**Homo sapiens NIN (Ninein) [Q8N4C6]**

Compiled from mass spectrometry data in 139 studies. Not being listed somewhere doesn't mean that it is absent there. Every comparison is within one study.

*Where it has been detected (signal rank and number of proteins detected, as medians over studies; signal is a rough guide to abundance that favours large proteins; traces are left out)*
* PEO1 cells  rank 110 of 6300 (1 study)
* OVCAR-8 cells  rank 120 of 6000 (1 study)
* OVCAR-3 cells  rank 160 of 7300 (1 study)
* OV231 cells  rank 210 of 7200 (1 study)
* colon cancer cells  rank 210 of 6100 (1 study)
* Flp-In T-REx 293 cells  rank 380 of 8300 (1 study)
* pancreatic cancer cells  rank 370 of 6300 (1 study)
* synovial fibroblasts  rank 270 of 2200 (1 study)
* PNT1A cells  rank 430 of 5300 (1 study)
* tumor-associated macrophages  rank 490 of 4700 (2 studies, 75 to 900)
* dermal lymphatic endothelial cells  rank 540 of 4600 (1 study)
* OV81.2 cells  rank 850 of 7200 (1 study)
* testis  rank 510 of 2000 (1 study)
* ERα-CALUX cells  rank 810 of 4700 (1 study)
* chorionic villi  rank 470 of 1500 (1 study)
* skin-derived mast cells  rank 920 of 4100 (1 study)
* SKOV3-IP1 cells  rank 1200 of 6300 (1 study)
* urinary bladder  rank 670 of 1600 (1 study)
* K029A cells  rank 1500 of 6600 (1 study)
* OCI-Ly1 cells  rank 1800 of 7900 (1 study)
* hCMEC/D3 cells  rank 1300 of 3200 (1 study)
* iPSC-derived macrophages  rank 2000 of 7200 (2 studies, 580 to 3400)
* Ewing sarcoma cells  rank 2300 of 7300 (1 study)
* KBM-7 cells  rank 2500 of 7500 (1 study)
* iPSC-derived microglia  rank 2400 of 6500 (1 study)
* neutrophils  rank 1600 of 2800 (2 studies, 1300 to 1900)
* CD34+ hematopoietic stem/progenitor cells  rank 2500 of 7000 (1 study)
* low-density neutrophils  rank 1700 of 3100 (1 study)
* THP-1 macrophages  rank 2200 of 5100 (2 studies, 470 to 4000)
* 451Lu cells  rank 2100 of 4000 (1 study)
* blood neutrophils  rank 2200 of 4500 (2 studies, 2000 to 2500)
* HEK293T cells  rank 2900 of 7400 (8 studies, middle half 2200 to 3800)
* BT-549 cells  rank 2900 of 7500 (1 study)
* mesenchymal stem cells  rank 3000 of 6900 (2 studies, 1200 to 4700)
* iPSC-derived cardiomyocytes  rank 3800 of 11000 (1 study)
* NALM-6 cells  rank 3300 of 8100 (1 study)
* HCT116 cells  rank 3000 of 6400 (4 studies, 1200 to 4000)
* A549 cells  rank 3300 of 7300 (4 studies, 1100 to 4400)
* skeletal muscle  rank 2800 of 5100 (1 study)
* HEK293T cells (Homo sapiens with Severe acute respiratory syndrome coronavirus 2)  rank 2900 of 5200 (1 study)
* LX-2 cells  rank 3500 of 7300 (2 studies, 2200 to 4800)
* T-ALL cells  rank 3600 of 7500 (1 study)
* foreskin fibroblasts  rank 3100 of 5800 (2 studies, 150 to 6100)
* HFFF-TERT fibroblasts (Homo sapiens with human cytomegalovirus)  rank 3600 of 7300 (1 study)
* iPSC-derived neuronal cells  rank 3800 of 7600 (1 study)
* HT-1080 cells  rank 4100 of 8900 (1 study)
* HEK293 cells  rank 4000 of 8200 (9 studies, middle half 1700 to 4500)
* MDA-MB-231 cells  rank 3300 of 5400 (4 studies, 1900 to 4900)
* Huh7 cells  rank 4500 of 9800 (3 studies, 120 to 5600)
* TIG-3 cells  rank 3800 of 6700 (1 study)
* kidney tubules  rank 3200 of 5000 (1 study)
* RKO cells  rank 3900 of 7000 (1 study)
* SEM cells  rank 4200 of 8100 (1 study)
* U937 cells  rank 4100 of 7300 (1 study)
* embryonic stem cells  rank 4400 of 8300 (2 studies, 3500 to 5200)
* TEX cells  rank 4000 of 6800 (1 study)
* VCaP cells  rank 4100 of 7100 (1 study)
* AML cells  rank 3900 of 6000 (1 study)
* 1321N1 cells  rank 5300 of 11000 (1 study)
* LS180 cells  rank 5300 of 11000 (1 study)
* THP-1 macrophages (Homo sapiens with Vaccinia virus)  rank 4400 of 7200 (1 study)
* peripheral blood mononuclear cells  rank 4000 of 6100 (2 studies, 3900 to 4100)
* Ramos cells  rank 4300 of 6700 (2 studies, 4200 to 4400)
* SK-MEL-28 cells  rank 5500 of 11000 (1 study)
* D283 Med cells  rank 5200 of 9600 (1 study)
* mesangial cells  rank 4400 of 6800 (1 study)
* MD55A3 cells  rank 4700 of 7700 (1 study)
* K562 cells  rank 4900 of 8200 (3 studies, 3700 to 5800)
* WM239A cells  rank 4800 of 7100 (1 study)
* SH-SY5Y cells  rank 5400 of 8700 (5 studies, 1900 to 5600)
* renal proximal tubular epithelial cells  rank 5000 of 7500 (1 study)
* renal proximal tubular epithelial cells (Homo sapiens with BK polyomavirus)  rank 5100 of 7500 (1 study)
* Mast97 cells  rank 5500 of 8700 (1 study)
* HAP1 cells  rank 5200 of 7600 (1 study)
* MDA-MB-468 cells  rank 6600 of 11000 (1 study)
* lymphoma cell lines  rank 6100 of 9100 (1 study)
* MAST109 cells  rank 6000 of 8700 (1 study)
* lentoid bodies  rank 6100 of 8700 (1 study)

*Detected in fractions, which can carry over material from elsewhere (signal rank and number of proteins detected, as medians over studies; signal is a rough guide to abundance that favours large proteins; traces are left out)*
* KE-37 cells, centrosomes  rank 17 of 3000 (1 study)
* H1299 cells, nuclear inclusions  rank 110 of 3300 (1 study)
* U2OS cells, SDS-insoluble fraction  rank 110 of 1000 (1 study)
* MRC-5 cells, membranes  rank 190 of 870 (1 study)
* RL95-2 cells, extracellular vesicles  rank 400 of 1400 (1 study)
* MDA-MB-231 cells, mitochondria  rank 510 of 2100 (1 study)
* HEK293T cells, microsomes  rank 1600 of 5600 (1 study)

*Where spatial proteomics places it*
* mitochondrion (UniProt gives cytoplasm and cytoskeleton)  NCI-H2009 cells, SGBS adipocytes
* centrosome  HEK293 cells

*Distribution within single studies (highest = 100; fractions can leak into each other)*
* SUM149PT cells 100, MDA-MB-157 cells 81, HCC1143 cells 80, CAL-51 cells 73, down to HCC1419 cells 54
* HT-29 cells 100, RKO cells 71, induced pluripotent stem cells 31
* NALM-16 cells 100, MHH-CALL-3 cells 78, 697 cells 77, COG-LL-319h cells 77, down to BE-13 cells 27
* CAL-33 cells 100, HEK293T cells 86, SK-N-AS cells 60, Jurkat cells 46
* HEK293T cells 100, U2OS cells 90, RPE1 cells 72, HCT116 cells 36

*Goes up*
* doxycycline-induced EWSR1-FLI1 knockdown vs untreated, in human A673 Ewing sarcoma cells with doxycycline-inducible EWSR1-FLI1 shRNA: 2.1x (n=3)
* doxycycline-induced EWSR1-FLI1 knockdown vs untreated, in human CHLA-10 Ewing sarcoma cells with doxycycline-inducible EWSR1-FLI1 shRNA: 2.2x (n=3)
* STM METTL3 inhibitor vs DMSO, in cultured human cells: 1.5x (n=4)
* 30 days of differentiation vs undifferentiated stem cells, in human neocortex-derived neuroepithelial stem cell cultures: 5.2x (n=3)
* 60 days of differentiation vs undifferentiated stem cells, in human neocortex-derived neuroepithelial stem cell cultures: 8.8x (n=3)
* 90 days of differentiation vs undifferentiated stem cells, in human neocortex-derived neuroepithelial stem cell cultures: 9.9x (n=3)
* embryoid bodies vs iPSCs, in embryoid bodies differentiated from human hi12 iPSCs vs human hi12 induced pluripotent stem cells: 1.8x (n=3)
* DAP5 shRNA knockdown vs non-targeting shRNA, in human H9 embryonic stem cells grown on Matrigel after passage on mouse feeder fibroblasts: 3.5x (n=4)
* doxycycline-induced EWSR1-FLI1 knockdown vs untreated, in human EW-22 Ewing sarcoma cells with doxycycline-inducible EWSR1-FLI1 shRNA: 2.8x (n=3)
* doxycycline-induced EWSR1-FLI1 knockdown vs untreated, in human EW-7 Ewing sarcoma cells with doxycycline-inducible EWSR1-FLI1 shRNA: 2.9x (n=3)
* day 1 vs day 0 of neuronal differentiation, in H9 human embryonic stem cells differentiating into induced neurons by NGN2 induction: 2.5x (n=2)
* day 2 vs day 0 of neuronal differentiation, in H9 human embryonic stem cells differentiating into induced neurons by NGN2 induction: 4.6x (n=2)
* day 4 vs day 0 of neuronal differentiation, in H9 human embryonic stem cells differentiating into induced neurons by NGN2 induction: 4.8x (n=2)
* day 6 vs day 0 of neuronal differentiation, in H9 human embryonic stem cells differentiating into induced neurons by NGN2 induction: 4.8x (n=2); this study has 3 more such comparisons
* doxycycline-induced EWSR1-FLI1 knockdown vs untreated, in human POE Ewing sarcoma cells with doxycycline-inducible EWSR1-FLI1 shRNA: 2x (n=3)
* doxycycline-induced EWSR1-FLI1 knockdown vs untreated, in human RD-ES Ewing sarcoma cells with doxycycline-inducible EWSR1-FLI1 shRNA: 1.6x (n=3)
* day 18 vs day 0 of neuronal induction, 3D culture, in human ReNcell neural stem cells differentiated into neurons: 1.3x (n=2)
* heterozygous USP7 knockout vs wild type, undifferentiated, in human SH-SY5Y neuroblastoma cells: 3x (n=3)
* heterozygous USP7 knockout vs wild type, differentiated, in human SH-SY5Y neuroblastoma cells: 3.4x (n=3)
* 500 nM decitabine vs untreated, in human SKOV3-IP1 ovarian cancer cells: 11x (n=3)

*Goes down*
* actinomycin D + nutlin-3a vs untreated, in human A549 lung carcinoma cells (lysate): 1.7x (n=3)
* EBV infection (4 days) vs uninfected, in primary B cells isolated from human peripheral blood and cultured: 1.3x (n=3)
* EBV infection (28 days) vs uninfected, in primary B cells isolated from human peripheral blood and cultured: 1.5x (n=3)
* covalent PIN1 inhibitor CL41 vs DMSO, in cultured human cells: 1.4x (n=2)
* 120 days of differentiation vs undifferentiated stem cells, in human neocortex-derived neuroepithelial stem cell cultures: 2.1x (n=2)
* rosiglitazone vs solvent control, in adipocytes differentiated in culture from stromal vascular fraction cells of human subcutaneous adipose tissue: 1.9x (n=7)
* serum starvation (0.01% FBS, 1 day) vs complete medium, in proliferative early-passage human IMR90 lung fibroblasts: 1.6x (n=3)
* chronic BRAF-inhibitor resistant vs parental, both DMSO-treated, in human K029A melanoma cells: 3x (n=3)
* IFN-γ (24 h) vs no IFN-γ, both with negative control siRNA, in human NCI-H1944 lung adenocarcinoma cells: 1.7x (n=3)
* IFN-γ (48 h) vs no IFN-γ, both with negative control siRNA, in human NCI-H1944 lung adenocarcinoma cells: 1.6x (n=3)
* 5 uM brequinar (24 h) vs DMSO, in human PaTu-8988T pancreatic cancer cells: 1.4x (n=3)
* doxycycline-induced EWSR1-FLI1 knockdown vs untreated, in human RH-1 Ewing sarcoma cells with doxycycline-inducible EWSR1-FLI1 shRNA: 1.7x (n=3)
* differentiated vs undifferentiated, wild type, in human SH-SY5Y neuroblastoma cells: 2.9x (n=3)
* differentiation for 10 days vs undifferentiated, wild type, in human SH-SY5Y neuroblastoma cells: 1.7x (n=3)
* 4 days vs 0 min of differentiation, in human pluripotent stem cells differentiating into cerebral organoids: 1.6x (n=4)
* 8 days vs 0 min of differentiation, in human pluripotent stem cells differentiating into cerebral organoids: 1.8x (n=4)
* MVA infection (12 h) vs mock-infected (12 h), in PMA-differentiated human THP-1 macrophages: 1.5x (n=2)
* MVA infection with cytosine arabinoside (12 h) vs mock-infected (12 h), in PMA-differentiated human THP-1 macrophages: 1.5x (n=2)

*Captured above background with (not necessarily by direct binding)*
* BirA-ADAR1 p150 EAA mutant vs BirA-GFP, both interferon alpha 2a treated, in BioID proximity-labeling pull-downs from human Flp-In T-REx 293 cells: quantified only in p150 EAA IFN (n=3)
* BirA-ADAR1 p150 EAA mutant vs BirA-GFP, both poly(I:C) treated, in BioID proximity-labeling pull-downs from human Flp-In T-REx 293 cells: quantified only in p150 EAA poly(I:C) (n=3)
* ARID1A antibody pull-down vs IgG control, in anti-ARID1A co-immunoprecipitations from human HBLAK urothelial cells: quantified only in ARID1A IP (n=3)
* HA-AURORA A pull-down vs empty vector control, both with RNase treatment, in anti-HA immunoprecipitates from thymidine-synchronized S-phase human MV4-11 cells: quantified only in AURKA bait +RNase (n=2)
* BirA-KINDLIN3 vs wild type, both with biotin, in streptavidin pull-downs from human NB4 promyelocytic leukemia cells differentiated with ATRA for 7 days: quantified only in BirA-KINDLIN3 + biotin (n=3)
* Flag-VHL pull-down vs control pull-down, in anti-FLAG pull-downs from human RCC4 cells: 2.2x (n=3)
* PP-2 probe (5 µM) vs null probe (20 µM), in biotin-azide Neutravidin pull-downs of photo-crosslinked probe-labelled proteins from human SJSA-1 cells: 3.8x (n=4)
* OB-b3 probe vs parent compound OB-b alone, in streptavidin-type (NeutrAvidin) enrichment of probe-labelled proteins from human SJSA-1 cells: quantified only in probe (n=4)
* ARID1A antibody pull-down vs IgG control, in anti-ARID1A co-immunoprecipitations from human UROtsa urothelial cells: quantified only in ARID1A IP (n=3)

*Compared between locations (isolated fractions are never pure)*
* HT-29 cells vs iPSCs, in Homo sapiens: 3x higher (n=3)

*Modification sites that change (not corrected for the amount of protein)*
* S1145 phosphorylation (Q8N4C6): M2a (M-CSF, then IL-4 and IL-13) vs M1 (GM-CSF, then LPS and IFN-γ), in primary human monocyte-derived macrophages differentiated in vitro from blood CD14+ monocytes: 3.1x higher (n=4)
* S1145 phosphorylation (Q8N4C6): DYRK1B-SFB overexpression (doxycycline, 36 h) vs DYRK1B control line, in human RPE1 epithelial cells: 1.5x higher (n=2)
* S152 phosphorylation (Q8N4C6): 30 min anti-IgM stimulation vs unstimulated, both with DMSO solvent, in human BL-2 Burkitt lymphoma cells: 1.9x higher (n=2)
* S152 phosphorylation (Q8N4C6): 10% serum (10 min) vs untreated, in human cardiac myocytes (HCM) in culture: 2.8x higher (n=4)
* S152 phosphorylation (Q8N4C6): DYRK1B-SFB overexpression (doxycycline, 36 h) vs DYRK1B control line, in human RPE1 epithelial cells: 1.4x lower (n=2)
* S1538 phosphorylation (Q8N4C6): copanlisib plus subasumstat (24 h) vs vehicle control (24 h), in human pancreatic ductal adenocarcinoma cells: 1.6x higher (n=3)
* S1550 phosphorylation (Q8N4C6): vvDD-IL2 vaccinia virus infection vs mock, in human PANC-1 pancreatic carcinoma cells: 1.4x lower (n=4)
* S269 phosphorylation (Q8N4C6): 10% serum (10 min) vs untreated, in human cardiac myocytes (HCM) in culture: 1.9x higher (n=4)
* S269 phosphorylation (Q8N4C6): 10% serum (10 min) vs untreated, in human ML-1 cells: 1.8x higher (n=4)
* S272 phosphorylation (Q8N4C6): 10% serum (10 min) vs untreated, in human BT-474 cells: 5.1x lower (n=4)
* T254 phosphorylation (Q8N4C6): 10% serum (10 min) vs untreated, in human cardiac myocytes (HCM) in culture: 3.3x higher (n=4)